# Dual specificity mitogen-activated protein kinase kinase 1 (MAP2K1) in Oryctolagus cuniculus

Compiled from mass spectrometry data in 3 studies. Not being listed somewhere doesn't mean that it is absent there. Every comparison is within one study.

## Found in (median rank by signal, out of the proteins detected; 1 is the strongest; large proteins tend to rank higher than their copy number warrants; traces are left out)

  adipose-derived mesenchymal stem cells	no. 190 of 1800 (1 study)
  heart left ventricle	no. 880 of 4300 (1 study)

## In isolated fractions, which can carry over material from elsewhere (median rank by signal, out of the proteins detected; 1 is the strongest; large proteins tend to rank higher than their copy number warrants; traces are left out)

  brain, extracellular vesicles	no. 220 of 1600 (1 study)